## Mus musculus Xxylt1 (Xyloside xylosyltransferase 1) [Q3U4G3]

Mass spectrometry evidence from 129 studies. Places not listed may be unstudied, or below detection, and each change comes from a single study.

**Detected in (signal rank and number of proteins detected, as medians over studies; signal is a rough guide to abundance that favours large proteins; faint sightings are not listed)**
  cerebrospinal fluid — #440 of 1800 (5 studies, 290 to 520)
  kidney glomerulus — #1300 of 8800 (1 study)
  mini-oocytes — #1600 of 6000 (1 study)
  tenocytes — #2500 of 6200 (1 study)
  skeletal muscle — #2300 of 5300 (2 studies, 170 to 4400)
  spinal cord — #2700 of 6900 (1 study)
  embryonic fibroblasts — #2700 of 6700 (13 studies, middle half 2300 to 3400)
  fibroblasts — #3100 of 7900 (1 study)
  thoracic aorta — #3100 of 7900 (1 study)
  embryo head — #3200 of 7400 (1 study)
  retina — #3200 of 7300 (3 studies, 2800 to 4400)
  GT1-7 cells — #2500 of 3700 (1 study)
  hematopoietic progenitor cells — #3400 of 6600 (1 study)
  brain endothelial cells — #3400 of 6400 (2 studies, 2900 to 3800)
  testis — #3600 of 7200 (1 study)
  skin fibroblasts — #3100 of 5400 (1 study)
  glomeruli — #4300 of 9700 (1 study)
  striatum — #3800 of 7700 (2 studies, 3400 to 4300)
  activated B cells — #4000 of 7800 (2 studies, 3800 to 4100)
  neural retina — #3500 of 6200 (2 studies, 2600 to 4500)
  C2C12 myotubes — #3300 of 5300 (2 studies, 1900 to 4700)
  IMG microglial cells — #4000 of 7700 (2 studies, 3400 to 4700)
  Th2 cells — #3900 of 7200 (2 studies, 3800 to 4100)
  cardiac outflow tract — #3800 of 6200 (1 study)
  MEF cells — #3400 of 5100 (1 study)
  pericytes — #3400 of 5000 (1 study)
  T cells — #4100 of 7400 (1 study)
  immortalized macrophages — #3400 of 4900 (1 study)
  brain — #3600 of 5700 (6 studies, 1500 to 6800)
  heart — #3700 of 5900 (2 studies, 3500 to 3900)
  somites — #4300 of 7500 (1 study)
  embryonic stem cells — #4200 of 7200 (6 studies, 2300 to 4400)
  bone marrow-derived macrophages — #4000 of 6300 (3 studies, 3000 to 4200)
  lung — #4900 of 9400 (2 studies, 4400 to 5400)
  podocytes — #4400 of 7400 (1 study)
  cerebellum — #4200 of 6800 (2 studies, 3500 to 4800)
  colon epithelium (Mus musculus with Citrobacter rodentium) — #4000 of 6300 (1 study)
  cortical neurons — #4500 of 7700 (2 studies)
  LLC cells — #3800 of 5500 (1 study)
  colon — #5000 of 9400 (2 studies, 3800 to 6100)
  hippocampus — #4100 of 6500 (5 studies, 1900 to 4900)
  embryo — #3900 of 5700 (1 study)
  CD8+ T cells — #4500 of 7400 (4 studies, 4200 to 5300)
  MH22a cells — #4200 of 6300 (1 study)
  kidney — #4900 of 8700 (2 studies, 4000 to 5800)
  cortical astrocytes — #4300 of 6500 (1 study)
  colon epithelial cells — #4700 of 7700 (1 study)
  cytotoxic T cells — #4400 of 6800 (3 studies, 4300 to 4700)
  posterior presomitic mesoderm — #4700 of 7800 (1 study)
  hippocampal neurons — #4800 of 8000 (1 study)
  B cells — #4500 of 7000 (2 studies)
  NSC-34 cells — #4300 of 6300 (1 study)
  C2C12 cells — #4600 of 7200 (1 study)
  spinal cord stem cell cultures — #4800 of 7700 (1 study)
  cerebral cortex — #4600 of 6800 (2 studies, 4300 to 4800)
  cortex — #4500 of 6700 (1 study)
  forebrain — #4800 of 7600 (1 study)
  cultured microglia — #4800 of 7000 (1 study)
  thalamus — #5400 of 8800 (1 study)
  NIH-3T3 cells — #4800 of 6800 (1 study)
  subcutaneous adipose tissue — #5400 of 8700 (1 study)
  anterior presomitic mesoderm — #5100 of 7500 (1 study)
  primary neurons — #5600 of 9200 (1 study)
  hepatoma cells — #5500 of 8600 (1 study)
  spinal cord macrophages — #5400 of 8400 (1 study)
  BV-2 cells — #5300 of 8100 (1 study)
  microglia — #5100 of 7400 (1 study)
  pancreatic islets — #5600 of 8500 (2 studies, 5200 to 5900)
  visceral adipose tissue — #5700 of 8700 (1 study)
  MIN6 cells — #5600 of 8300 (1 study)
  stomach — #5400 of 7700 (1 study)
  blood progenitor cells — #5600 of 8300 (1 study)

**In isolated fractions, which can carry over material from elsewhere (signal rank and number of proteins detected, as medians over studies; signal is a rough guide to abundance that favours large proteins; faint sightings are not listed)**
  small intestinal epithelial cells, membranes — #1600 of 6400 (1 study)
  mesothelial cells, membranes — #1600 of 6000 (1 study)
  bone marrow, membranes — #2200 of 8900 (1 study)

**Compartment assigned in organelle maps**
  endoplasmic reticulum — cortical neurons, primary neurons
  endoplasmic reticulum and golgi apparatus — E14TG2a cells

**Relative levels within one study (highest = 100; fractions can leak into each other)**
  brain 100, kidney 75, liver 35
  fractions of 4T1 cells: motile vesicles 100, 2800 g pellet 43, blebbisomes 23, large extracellular vesicles 12, down to small extracellular vesicles 4

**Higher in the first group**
  activated vs naive, in primary B cells from mouse lymph nodes: 1.7× (n=3)
  anti-IgM (40 h) vs naive, in B cells purified from lymph nodes of adult C57BL/6 mice: 1.6× (n=3)
  CD3/CD28 activation for 24 h vs non-stimulated, empty vector, in primary CD4+ T cells from mice transduced with an empty vector: 1.6× (n=4)
  CD3/CD28 activation for 48 h vs non-stimulated, empty vector, in primary CD4+ T cells from mice transduced with an empty vector: 1.6× (n=4)
  CD3/CD28 stimulation for 48 h vs not stimulated, Foxk1 knockout, in CD8+ T cells from wild-type mice: 1.8× (n=4)
  wild-type C. rodentium-attached cells (6 dpi) vs uninfected, in EpCAM+ colonic epithelial cells sorted from distal colon of C57BL/6 mice: 1.5× (n=3)
  CRM12 C. rodentium-attached cells (6 dpi) vs uninfected, in EpCAM+ colonic epithelial cells sorted from distal colon of C57BL/6 mice: 1.7× (n=3)
  CYLD-deficient vs wild-type, day 3 of reprogramming, in mouse embryonic fibroblasts and early iPSC colonies during reprogramming with Yamanaka factors: 2.2× (n=3)
  CYLD-deficient vs wild-type, day 4 of reprogramming, in mouse embryonic fibroblasts and early iPSC colonies during reprogramming with Yamanaka factors: 1.8× (n=3)
  Lsd1 knockout vs wild type, in mouse CCE embryonic stem cells: 1.4× (n=4)
  wild-type Citrobacter rodentium infection vs uninfected, in intestinal epithelial cells isolated from the colon of mice: 1.4× (n=2)
  tirapazamine-resistant subline (kept in 5 µM tirapazamine) vs parental line, in mouse MH22a hepatoma cells: 1.6× (n=3)
  4F mini-oocytes (day 21) vs in vivo fully grown oocytes, in oocyte-like cells (mini-oocytes) induced in culture from mouse embryonic stem cells vs fully grown oocytes collected from ovaries of mice: 7.7× (n=3)
  8F mini-oocytes (day 21) vs in vivo fully grown oocytes, in oocyte-like cells (mini-oocytes) induced in culture from mouse embryonic stem cells vs fully grown oocytes collected from ovaries of mice: 5.6× (n=3)

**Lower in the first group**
  trametinib plus nintedanib (3 days) vs untreated, in secreted proteins in concentrated culture supernatant of mouse 9091 pancreatic cancer cells: 2.8× (n=3)
  trametinib plus nintedanib (7 days) vs untreated, in secreted proteins in concentrated culture supernatant of mouse 9091 pancreatic cancer cells: 2.8× (n=3)
  TLR9 ligand added vs none, in wild-type B cells stimulated with anti-IgM and anti-CD40, in splenic CD23+ B cells from mice, purified and stimulated in vitro: 1.5× (n=4)
  TLR9 ligand added vs none, in Rock1 knockout B cells stimulated with anti-IgM and anti-CD40, in splenic CD23+ B cells from mice, purified and stimulated in vitro: 1.4× (n=4)
  48 h of epiblast-like cell induction vs untreated, in mouse embryonic stem cells (E14TG2a) differentiated towards epiblast-like cells: 1.8× (n=4)
  72 h of epiblast-like cell induction vs untreated, in mouse embryonic stem cells (E14TG2a) differentiated towards epiblast-like cells: 1.7× (n=4)
  wild-type LSD1 rescue vs Lsd1 knockout, in mouse CCE embryonic stem cells: 1.4× (n=4)
  LPS (24 h) vs untreated, in MARCKS knockout cells, in immortalized mouse macrophages with CRISPR MARCKS knockout: 2.3× (n=3)
  4 weeks vs 1 week of age, in kidney of C57BL/6J mice: 2.7× (n=10)
  advanced NASH (fibrotic) vs normal, in liver of mice: 1.6× (n=8)
  Neisseria OMVs (50 µg/mL, 24 h) vs PBS, in mouse macrophages in culture: 5.5× (n=3)
  Ndufs4 knockout vs non-targeting control, in allograft tumors of mouse melanoma cells grown in C57BL/6 mice: 1.3× (n=4)

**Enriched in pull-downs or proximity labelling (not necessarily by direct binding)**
  ZDHHC20 Y181G vs wild-type ZDHHC20, both with C18-Bz palmitate probe, in probe-labelled protein pull-downs from mouse PDA530 Met pancreatic cancer cells overexpressing ZDHHC20: quantified only in Y181G ZDHHC20 (n=4)

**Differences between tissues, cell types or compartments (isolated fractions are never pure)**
  MoVes vs small EVs, in extracellular vesicles from mouse 4T1 breast cancer cells: 26× higher (n=3)
  MoVes vs large EVs, in extracellular vesicles from mouse 4T1 breast cancer cells: 7.1× higher (n=3)
  kidney vs brain, in Mus musculus: 1.3× lower (n=2)
  liver vs brain, in Mus musculus: 2.9× lower (n=2)